**Protein changes in human SKOV3 ovarian cancer cells after PIK3R2 siRNA knockdown versus nonspecific siRNA**

PIK3R2 encodes p85β, a regulatory subunit of class IA phosphatidylinositol 3-kinase, and the gene is often amplified in cancers. SKOV3 ovarian cancer cells were transfected with siRNA against PIK3R2 or with a nonspecific control siRNA. Total protein from each was then compared by label-free mass spectrometry. The study links p85β to the stability of the receptor tyrosine kinase AXL, which is degraded through autophagy.

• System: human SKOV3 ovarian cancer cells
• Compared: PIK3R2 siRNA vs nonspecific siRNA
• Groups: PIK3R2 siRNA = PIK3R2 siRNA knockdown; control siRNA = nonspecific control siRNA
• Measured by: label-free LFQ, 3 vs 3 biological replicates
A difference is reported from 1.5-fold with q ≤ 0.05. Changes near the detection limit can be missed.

Of 2737 proteins tested, 10 were higher and 82 lower in “PIK3R2 siRNA” than in “control siRNA”.

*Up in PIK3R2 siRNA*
• SRP14, Signal recognition particle 14 kDa protein | 2.9x, 3/3 agree
• ALG2, Alpha-1,3/1,6-mannosyltransferase ALG2 | 1.7x, 3/3 agree
• TATDN1, Deoxyribonuclease TATDN1 | 1.7x, 3/3 agree
• NRBP1, Nuclear receptor-binding protein | 1.7x, 3/3 agree
• ACSF2, Medium-chain acyl-CoA ligase ACSF2, mitochondrial | 1.7x, 3/3 agree
• PSMD11, 26S proteasome non-ATPase regulatory subunit 11 | 1.6x, 3/3 agree
• TUBB4A, Tubulin beta-4A chain | 1.5x, 2/2 agree
• NDRG3, Protein NDRG3 | 1.5x, 3/3 agree
• ATP6V1D, V-type proton ATPase subunit D | 1.5x, 2/2 agree
• PSMB3, Proteasome subunit beta type-3 | 1.5x, 3/3 agree

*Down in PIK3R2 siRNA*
• CEBPB, CCAAT/enhancer-binding protein beta | 2.4x, 3/3 agree
• MAK16, Protein MAK16 homolog | 2.3x, 3/3 agree
• OAS2, 2'-5'-oligoadenylate synthase 2 | 2.1x, 3/3 agree
• CHTOP, Chromatin target of PRMT1 protein | 2.1x, 3/3 agree
• ZMYND8, MYND-type zinc finger-containing chromatin reader ZMYND8 | 2x, 3/3 agree
• RPL22, Large ribosomal subunit protein eL22 | 2x, 3/3 agree
• CHCHD3, MICOS complex subunit MIC19 | 2x, 3/3 agree
• PRRC2C, Protein PRRC2C | 2x, 3/3 agree
• RPL23A, Large ribosomal subunit protein uL23 | 1.9x, 3/3 agree
• ZNF687, Zinc finger protein 687 | 1.9x, 3/3 agree
• RPS10, Small ribosomal subunit protein eS10 | 1.9x, 2/2 agree
• WDR18, WD repeat-containing protein 18 | 1.9x, 3/3 agree
• MRPL43, Large ribosomal subunit protein mL43 | 1.9x, 2/2 agree
• ZNF512, Zinc finger protein 512 | 1.9x, 3/3 agree
• RPL28, Large ribosomal subunit protein eL28 | 1.9x, 3/3 agree
• HERC5, E3 ISG15--protein ligase HERC5 | 1.9x, 3/3 agree
• GPATCH8, G patch domain-containing protein 8 | 1.9x, 3/3 agree
• RAI14, Ankycorbin | 1.8x, 3/3 agree
• BAZ1B, Tyrosine-protein kinase BAZ1B | 1.8x, 2/2 agree
• DDRGK1, DDRGK domain-containing protein 1 | 1.8x, 3/3 agree
• TOP2A, DNA topoisomerase 2-alpha | 1.8x, 3/3 agree
• GTF2F1, General transcription factor IIF subunit 1 | 1.8x, 3/3 agree
• APPL1, DCC-interacting protein 13-alpha | 1.8x, 3/3 agree
• KAZN, Kazrin | 1.8x, 2/2 agree
• PSMD4, 26S proteasome non-ATPase regulatory subunit 4 | 1.8x, 3/3 agree
• EMD, Emerin | 1.8x, 3/3 agree
• HMGN1, Non-histone chromosomal protein HMG-14 | 1.7x, 3/3 agree
• TXLNA, Alpha-taxilin | 1.7x, 3/3 agree
• DCUN1D5, DCN1-like protein 5 | 1.7x, 3/3 agree
• TCEAL3, Transcription elongation factor A protein-like 3 | 1.7x, 3/3 agree
• DYRK1A, Dual specificity tyrosine-phosphorylation-regulated kinase 1A | 1.7x, 3/3 agree
• TJP2, Tight junction protein 2 | 1.7x, 3/3 agree
• PCM1, Pericentriolar material 1 protein | 1.7x, 3/3 agree
• IFITM3/IFITM1/IFITM2, Interferon-induced transmembrane protein 3 | 1.7x, 3/3 agree
• PPP6R1, Serine/threonine-protein phosphatase 6 regulatory subunit 1 | 1.7x, 3/3 agree
• RNF40, E3 ubiquitin-protein ligase BRE1B | 1.7x, 3/3 agree
• SRSF10, Serine/arginine-rich splicing factor 10 | 1.7x, 3/3 agree
• NFIX, Nuclear factor 1 X-type | 1.7x, 2/2 agree
• SMNDC1, Survival of motor neuron-related-splicing factor 30 | 1.7x, 3/3 agree
• PLOD2, Procollagen-lysine,2-oxoglutarate 5-dioxygenase 2 | 1.7x, 3/3 agree
• CAPS, Calcyphosin | 1.7x, 3/3 agree
• TCOF1, Treacle protein | 1.7x, 3/3 agree
• HMGB2, High mobility group protein B2 | 1.6x, 3/3 agree
• PPIL1, Peptidyl-prolyl cis-trans isomerase-like 1 | 1.6x, 3/3 agree
• LUZP1, Leucine zipper protein 1 | 1.6x, 2/2 agree
• SCAMP3, Secretory carrier-associated membrane protein 3 | 1.6x, 3/3 agree
• RER1, Protein RER1 | 1.6x, 3/3 agree
• TMF1, TATA element modulatory factor | 1.6x, 3/3 agree
• TRIOBP, TRIO and F-actin-binding protein | 1.6x, 3/3 agree
• CBX3, Chromobox protein homolog 3 | 1.6x, 3/3 agree
• RPS17, Small ribosomal subunit protein eS17 | 1.6x, 3/3 agree
• CHMP4A, Charged multivesicular body protein 4a | 1.6x, 3/3 agree
• TM9SF1, Transmembrane 9 superfamily member 1 | 1.6x, 3/3 agree
• SGPL1, Sphingosine-1-phosphate lyase 1 | 1.6x, 3/3 agree
• PAPSS2, Bifunctional 3'-phosphoadenosine 5'-phosphosulfate synthase 2 | 1.6x, 3/3 agree
• MX1, Interferon-induced GTP-binding protein Mx1 | 1.6x, 3/3 agree
• ABLIM1, Actin-binding LIM protein 1 | 1.6x, 3/3 agree
• RSF1, Remodeling and spacing factor 1 | 1.6x, 3/3 agree
• PSMC5, 26S proteasome regulatory subunit 8 | 1.6x, 3/3 agree
• THRAP3, Thyroid hormone receptor-associated protein 3 | 1.6x, 3/3 agree
• PSMD1, 26S proteasome non-ATPase regulatory subunit 1 | 1.6x, 3/3 agree
• SLC2A1, Solute carrier family 2, facilitated glucose transporter member 1 | 1.6x, 3/3 agree
• SLAIN2, SLAIN motif-containing protein 2 | 1.6x, 3/3 agree
• SYNGR2, Synaptogyrin-2 | 1.6x, 3/3 agree
• PIN4, Peptidyl-prolyl cis-trans isomerase NIMA-interacting 4 | 1.6x, 3/3 agree
• COPS7B, COP9 signalosome complex subunit 7b | 1.6x, 3/3 agree
• PGRMC1, Membrane-associated progesterone receptor component 1 | 1.6x, 3/3 agree
• SNAP23, Synaptosomal-associated protein 23 | 1.6x, 2/2 agree
• PIK3R1, Phosphatidylinositol 3-kinase regulatory subunit alpha | 1.6x, 3/3 agree
• PES1, Pescadillo homolog | 1.5x, 3/3 agree
• ACP1, Low molecular weight phosphotyrosine protein phosphatase | 1.5x, 3/3 agree
• MYDGF, Myeloid-derived growth factor | 1.5x, 3/3 agree
• KDM3B, Lysine-specific demethylase 3B | 1.5x, 3/3 agree
• SRPRB, Signal recognition particle receptor subunit beta | 1.5x, 3/3 agree
• PRPF31, U4/U6 small nuclear ribonucleoprotein Prp31 | 1.5x, 3/3 agree
• GIGYF2, GRB10-interacting GYF protein 2 | 1.5x, 3/3 agree
• U2SURP, U2 snRNP-associated SURP motif-containing protein | 1.5x, 3/3 agree
• H1-5, Histone H1.5 | 1.5x, 3/3 agree
• NMD3, 60S ribosomal export protein NMD3 | 1.5x, 2/2 agree
• GRB7, Growth factor receptor-bound protein 7 | 1.5x, 3/3 agree
• FUS, RNA-binding protein FUS | 1.5x, 3/3 agree
• MOV10, Helicase MOV-10 | 1.5x, 3/3 agree

Several interferon-stimulated proteins (OAS2, MX1, HERC5) are lower after knockdown, as are several ribosomal proteins. Different siRNA duplexes can trigger different innate immune responses, so the interferon signal may come from the reagents rather than from loss of p85β.